Title: Protein content of roots from 15-day-old wild-type Arabidopsis thaliana (Col-0) seedlings (1 to 237 of 4505)

Roots were harvested from 15-day-old Arabidopsis thaliana seedlings of the Col-0 wild type and their total protein was extracted and measured. These plants served as the reference genotype in a study of tRNA uridine thiolation.

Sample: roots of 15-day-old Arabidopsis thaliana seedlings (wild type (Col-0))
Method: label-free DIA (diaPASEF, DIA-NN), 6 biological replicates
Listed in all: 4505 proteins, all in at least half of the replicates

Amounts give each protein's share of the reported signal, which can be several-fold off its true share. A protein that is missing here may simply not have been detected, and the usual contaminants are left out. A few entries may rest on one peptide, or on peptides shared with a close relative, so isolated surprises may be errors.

A1/A3/A4/… – Elongation factor 1-alpha 1  1.1%
BGLU23 – Beta-glucosidase 23  1%
MLP34 – MLP-like protein 34  0.74%
GAPC1 – Glyceraldehyde-3-phosphate dehydrogenase GAPC1, cytosolic  0.6%
MLP329 – MLP-like protein 329  0.6%
PBP1 – PYK10-binding protein 1  0.56%
FBA8 – Fructose-bisphosphate aldolase 8, cytosolic  0.55%
MS2 – 5-methyltetrahydropteroyltriglutamate--homocysteine methyltransferase 2  0.53%
MLP328 – MLP-like protein 328  0.52%
NSP4 – Thiohydroximate-O-sulfate sulfur/sulfate-lyase (nitrile-forming) NSP4  0.49%
MS1 – 5-methyltetrahydropteroyltriglutamate--homocysteine methyltransferase 1  0.48%
UBQ8 – Polyubiquitin 8  0.48%
GSTF8 – Glutathione S-transferase F8, chloroplastic  0.48%
SAHH1 – Adenosylhomocysteinase 1  0.45%
AAC1 – ADP,ATP carrier protein 1, mitochondrial  0.42%
MDH1 – Malate dehydrogenase 1, cytoplasmic  0.4%
GAPCP1 – Glyceraldehyde-3-phosphate dehydrogenase GAPCP1, chloroplastic  0.4%
GSTF9 – Glutathione S-transferase F9  0.38%
GLN1-3 – Glutamine synthetase cytosolic isozyme 1-3  0.38%
At5g08670/At5g08690/At5g08680 – ATP synthase subunit beta-1, mitochondrial  0.37%
METK3 – S-adenosylmethionine synthase 3  0.35%
TIP1-2 – Aquaporin TIP1-2  0.34%
GRF4 – 14-3-3-like protein GF14 phi  0.33%
ACT7 – Actin-7  0.33%
At1g07660 – Histone H4  0.32%
At3g47520 – Malate dehydrogenase, chloroplastic  0.32%
ENO2 – Bifunctional enolase 2/transcriptional activator  0.31%
PER32 – Peroxidase 32  0.31%
GRF10 – 14-3-3-like protein GF14 epsilon  0.31%
HSP70-3 – Heat shock 70 kDa protein 3  0.3%
RPL23AA/RPL23AB – Large ribosomal subunit protein uL23z  0.3%
APX1 – L-ascorbate peroxidase 1, cytosolic  0.29%
CYP18-4 – Peptidyl-prolyl cis-trans isomerase CYP18-4  0.29%
PGK3 – Phosphoglycerate kinase 3, cytosolic  0.29%
DJ1A – Protein DJ-1 homolog A  0.29%
JAL34 – Jacalin-related lectin 34  0.28%
ATPA – ATP synthase subunit alpha, mitochondrial  0.28%
NSP1 – Thiohydroximate-O-sulfate sulfur/sulfate-lyase (nitrile-forming) NSP1  0.27%
RBG8 – Glycine-rich RNA-binding protein 8  0.27%
GSTU19 – Glutathione S-transferase U19  0.27%
JAL22 – Jacalin-related lectin 22  0.27%
ACT4/ACT12 – Actin-4  0.26%
GPT2 – Glucose-6-phosphate/phosphate translocator 2, chloroplastic  0.26%
RPL5B – Large ribosomal subunit protein uL18y  0.26%
ANN1 – Annexin D1  0.26%
PER35 – Peroxidase 35  0.26%
RPS16B – Small ribosomal subunit protein uS9y  0.26%
RBG7 – Glycine-rich RNA-binding protein 7  0.25%
At1g13930 – Nodulin-related protein 2  0.25%
PER23 – Peroxidase 23  0.25%
CCH – Copper transport protein CCH  0.25%
HSP90-4 – Heat shock protein 90-4  0.25%
TIF4A-3 – Eukaryotic initiation factor 4A-3  0.25%
atpB – ATP synthase subunit beta, chloroplastic  0.24%
CTIMC – Triosephosphate isomerase, cytosolic  0.24%
At5g19510 – Elongation factor 1-beta 2  0.24%
COR47 – Dehydrin COR47  0.24%
PER34 – Peroxidase 34  0.24%
RPP0C – Large ribosomal subunit protein uL10x  0.24%
NDK1 – Nucleoside diphosphate kinase 1  0.23%
RPS15AD – Small ribosomal subunit protein uS8x  0.23%
RPS9B – Small ribosomal subunit protein uS4z  0.23%
JAL33 – Jacalin-related lectin 33  0.23%
HSP70-1 – Heat shock 70 kDa protein 1  0.22%
RPL18C – Large ribosomal subunit protein eL18x  0.22%
RPS7B – Small ribosomal subunit protein eS7y  0.22%
RPS6B – Small ribosomal subunit protein eS6y  0.22%
RPL8A – Large ribosomal subunit protein uL2z  0.22%
TUBB6 – Tubulin beta-6 chain  0.22%
TCTP1 – Translationally-controlled tumor protein 1  0.21%
RPS18A – Small ribosomal subunit protein uS13z/uS13y/uS13x  0.21%
RPL11B/RPL11A – Large ribosomal subunit protein uL5y/uL5x/uL5w  0.21%
GLN1-2 – Glutamine synthetase cytosolic isozyme 1-2  0.21%
GRF1 – 14-3-3-like protein GF14 chi  0.21%
BGLU22 – Beta-glucosidase 22  0.21%
SAM1 – S-adenosylmethionine synthase 1  0.21%
ARF2-B/ARF1/ARF2-A – ADP-ribosylation factor 2-B  0.2%
At5g59910 – Histone H2B.11  0.2%
RPL14B – Large ribosomal subunit protein eL14y  0.2%
AHA1 – ATPase 1, plasma membrane-type  0.2%
CYP19-1 – Peptidyl-prolyl cis-trans isomerase CYP19-1  0.2%
PPC3 – Phosphoenolpyruvate carboxylase 3  0.2%
RPS3C – Small ribosomal subunit protein uS3x  0.2%
TIC110 – Protein TIC110, chloroplastic  0.2%
CICDH – Cytosolic isocitrate dehydrogenase [NADP]  0.2%
NAI2 – TSA1-like protein  0.2%
RPS15AA – Small ribosomal subunit protein uS8z/uS8w  0.2%
RPS2C – Small ribosomal subunit protein uS5x  0.2%
LOS1 – Elongation factor 2  0.19%
RPL22C – Large ribosomal subunit protein eL22y  0.19%
TIP1-1 – Aquaporin TIP1-1  0.19%
TUBA6 – Tubulin alpha-6 chain  0.19%
GLX1 – Lactoylglutathione lyase GLX1  0.19%
RPL23A – Large ribosomal subunit protein uL14x/uL14z/uL14y  0.19%
RPS20A – Small ribosomal subunit protein uS10z/uS10x  0.19%
RPL7B – Large ribosomal subunit protein uL30y  0.18%
RPS4D – Small ribosomal subunit protein eS4x  0.18%
GLL22 – GDSL esterase/lipase 22  0.18%
RPL6A – Large ribosomal subunit protein eL6z  0.18%
PLAT1 – PLAT domain-containing protein 1  0.18%
BIP2 – Heat shock 70 kDa protein BIP2  0.18%
RPL9B – Large ribosomal subunit protein uL6z/uL6y  0.18%
RPS8A – Small ribosomal subunit protein eS8z  0.18%
AHA2 – ATPase 2, plasma membrane-type  0.18%
ARP1 – Large ribosomal subunit protein uL3z  0.17%
RPL10C – Large ribosomal subunit protein uL16x  0.17%
RPS3AB – Small ribosomal subunit protein eS1y  0.17%
RPL27C – Large ribosomal subunit protein eL27x  0.17%
RPSaA – Small ribosomal subunit protein uS2z  0.17%
RPL34A – Large ribosomal subunit protein eL34z  0.17%
RPL10AB – Large ribosomal subunit protein uL1y  0.17%
CYP18-3 – Peptidyl-prolyl cis-trans isomerase CYP18-3  0.17%
RPS25E – Small ribosomal subunit protein eS25w  0.17%
GDH2 – Glutamate dehydrogenase 2  0.17%
RPS13A – Small ribosomal subunit protein uS15z  0.17%
GLP4 – Germin-like protein subfamily 2 member 1  0.16%
ACT2/ACT8 – Actin-2  0.16%
RPL22B – Large ribosomal subunit protein eL22z  0.16%
RPS28A – Small ribosomal subunit protein eS28z/eS28y  0.16%
GSTF10 – Glutathione S-transferase F10  0.16%
RPL13B – Large ribosomal subunit protein eL13z  0.16%
OASA1 – Cysteine synthase 1  0.16%
RRP5 – rRNA biogenesis protein RRP5  0.16%
RPL4A – Large ribosomal subunit protein uL4z  0.16%
SHM4 – Serine hydroxymethyltransferase 4  0.16%
RPL17A – Large ribosomal subunit protein uL22z  0.16%
RAN1 – GTP-binding nuclear protein Ran-1  0.16%
FBA6 – Fructose-bisphosphate aldolase 6, cytosolic  0.16%
ACO2 – Aconitate hydratase 2, mitochondrial  0.15%
METK4 – S-adenosylmethionine synthase 4  0.15%
RIN1 – RuvB-like protein 1  0.15%
RPS14C – Small ribosomal subunit protein uS11x  0.15%
RPL12C – Large ribosomal subunit protein uL11x  0.15%
ADK2 – Adenosine kinase 2  0.15%
H2AV/At2g38810 – Histone H2A variant 1  0.15%
PLAT2 – PLAT domain-containing protein 2  0.15%
RPS11A – Small ribosomal subunit protein uS17z  0.15%
RPS27AB/RPS27AC – Ubiquitin-ribosomal protein eS31y fusion protein  0.15%
GSTU22 – Glutathione S-transferase U22  0.15%
VHA-A – V-type proton ATPase catalytic subunit A  0.15%
VHA-E1 – V-type proton ATPase subunit E1  0.15%
MPT3 – Mitochondrial phosphate carrier protein 3, mitochondrial  0.15%
PGD2 – 6-phosphogluconate dehydrogenase, decarboxylating 2  0.15%
JAL35 – Jacalin-related lectin 35  0.14%
At1g53240 – Malate dehydrogenase 1, mitochondrial  0.14%
CAM2/CAM3/CAM5 – Calmodulin-2  0.14%
RPL18AB – Large ribosomal subunit protein eL20y  0.14%
RPL27AB – Large ribosomal subunit protein uL15y  0.14%
RPL21A/RPL21E – Large ribosomal subunit protein eL21z/eL21y  0.14%
TKL-1 – Transketolase-1, chloroplastic  0.14%
ACT11 – Actin-11  0.14%
DHAR1 – Glutathione S-transferase DHAR1, mitochondrial  0.14%
PIP2-1 – Aquaporin PIP2-1  0.14%
RPS26C – Small ribosomal subunit protein eS26x  0.14%
FSD1 – Superoxide dismutase [Fe] 1, chloroplastic  0.13%
LAC7 – Laccase-7  0.13%
AAC2 – ADP,ATP carrier protein 2, mitochondrial  0.13%
RPS16A – Small ribosomal subunit protein uS9z  0.13%
SEOA – Protein SIEVE ELEMENT OCCLUSION A  0.13%
HTR2 – Histone H3.1  0.13%
PGM1 – 2,3-bisphosphoglycerate-independent phosphoglycerate mutase 1  0.13%
GAPC2 – Glyceraldehyde-3-phosphate dehydrogenase GAPC2, cytosolic  0.13%
RABC2A – Ras-related protein RABC2a  0.13%
RPL37AC – Large ribosomal subunit protein eL43y  0.13%
RPS10C – Small ribosomal subunit protein eS10x  0.13%
ERD14 – Dehydrin ERD14  0.13%
At5g14430 – Probable methyltransferase PMT9  0.13%
RPS19C – Small ribosomal subunit protein eS19x  0.13%
RPT3 – 26S proteasome regulatory subunit 6B homolog  0.13%
RPL34C – Large ribosomal subunit protein eL34x  0.13%
CSP2 – Cold shock protein 2  0.12%
S-ACP-DES3 – Stearoyl-[acyl-carrier-protein] 9-desaturase 3, chloroplastic  0.12%
At1g30230 – Elongation factor 1-delta 1  0.12%
ADK1 – Adenosine kinase 1  0.12%
RPL13AB – Large ribosomal subunit protein uL13y  0.12%
GRF3 – 14-3-3-like protein GF14 psi  0.12%
BFRUCT3 – Acid beta-fructofuranosidase 3, vacuolar  0.12%
RD21A – Cysteine proteinase RD21A  0.12%
RPL32A – Large ribosomal subunit protein eL32z  0.12%
CYP19-3 – Peptidyl-prolyl cis-trans isomerase CYP19-3  0.12%
NSP2 – Thiohydroximate-O-sulfate sulfur/sulfate-lyase (nitrile-forming) NSP2  0.12%
At3g52300 – ATP synthase subunit d, mitochondrial  0.12%
GC6 – Golgin candidate 6  0.12%
NADP-ME2 – NADP-dependent malic enzyme 2  0.12%
RPL7AA – Large ribosomal subunit protein eL8z  0.11%
RPS23B – Small ribosomal subunit protein uS12y  0.11%
AAE3 – Oxalate--CoA ligase  0.11%
RPS24A – Small ribosomal subunit protein eS24z  0.11%
ELF5A-2 – Eukaryotic translation initiation factor 5A-2  0.11%
RPL26A – Large ribosomal subunit protein uL24z  0.11%
At1g78850 – EP1-like glycoprotein 3  0.11%
RPL15A – Large ribosomal subunit protein eL15z  0.11%
RGP1 – UDP-arabinopyranose mutase 1  0.11%
PGDH1 – D-3-phosphoglycerate dehydrogenase 1, chloroplastic  0.11%
VDAC1 – Mitochondrial outer membrane protein porin 1  0.11%
RPL24A – Large ribosomal subunit protein eL24z  0.11%
VDAC3 – Mitochondrial outer membrane protein porin 3  0.11%
At2g21870 – Probable ATP synthase 24 kDa subunit, mitochondrial  0.11%
FBA3 – Fructose-bisphosphate aldolase 3, chloroplastic  0.11%
VHA-B2 – V-type proton ATPase subunit B2  0.11%
At2g31390 – Probable fructokinase-1  0.11%
RPL30B – Large ribosomal subunit protein eL30y  0.11%
RPS14B – Small ribosomal subunit protein uS11y  0.11%
RPS17A/RPS17D/RPS17B/… – Small ribosomal subunit protein eS17z  0.11%
EIF4A3 – Eukaryotic initiation factor 4A-III homolog  0.11%
ACO3 – Aconitate hydratase 3, mitochondrial  0.11%
CUT1 – 3-ketoacyl-CoA synthase 6  0.11%
PDIL1-1 – Protein disulfide isomerase-like 1-1  0.1%
BGLU21 – Beta-glucosidase 21  0.1%
TUBB5 – Tubulin beta-5 chain  0.1%
RPL35C – Large ribosomal subunit protein uL29x  0.1%
PDH2 – Pyruvate dehydrogenase E1 component subunit beta-1, mitochondrial  0.1%
RPL6C/RPL6B – Large ribosomal subunit protein eL6x  0.1%
GPX6 – Probable phospholipid hydroperoxide glutathione peroxidase 6, mitochondrial  0.1%
GAD1 – Glutamate decarboxylase 1  0.1%
ERD10 – Dehydrin ERD10  0.1%
ATX1 – Copper transport protein ATX1  0.1%
HSP90-2 – Heat shock protein 90-2  0.1%
RGP2 – UDP-arabinopyranose mutase 2  0.1%
RPS5B – Small ribosomal subunit protein uS7y  0.1%
GSTF2 – Glutathione S-transferase F2  0.1%
VHA-B1/VHA-B3 – V-type proton ATPase subunit B1  0.1%
RPS14A – Small ribosomal subunit protein uS11z  0.1%
PCAP1 – Plasma membrane-associated cation-binding protein 1  0.1%
At5g27670 – Probable histone H2A.5  0.1%
GLN1-1 – Glutamine synthetase cytosolic isozyme 1-1  0.1%
ADF3 – Actin-depolymerizing factor 3  0.1%
At1g09640 – Probable elongation factor 1-gamma 1  0.099%
RPL28A – Large ribosomal subunit protein eL28z  0.099%
ABCI21 – ABC transporter I family member 21  0.098%
PER22 – Peroxidase 22  0.098%
SAR1A – Small COPII coat GTPase SAR1A  0.098%
PCN – WD repeat-containing protein PCN  0.097%
AHA11 – ATPase 11, plasma membrane-type  0.097%
IAR4 – Pyruvate dehydrogenase E1 component subunit alpha-2, mitochondrial  0.097%
ROSY1 – MD-2-related lipid-recognition protein ROSY1  0.097%
NDPK3 – Nucleoside diphosphate kinase III, chloroplastic/mitochondrial  0.096%

Alongside translation and glycolytic enzymes, the most abundant proteins include root-typical ones such as the ER-body beta-glucosidase BGLU23 (PYK10) with its binding partner PBP1, several MLP-like proteins, class III peroxidases and glucosinolate-breakdown nitrile-specifier proteins. Methionine synthases and S-adenosylmethionine synthase also rank high, reflecting active one-carbon and sulfur amino acid metabolism.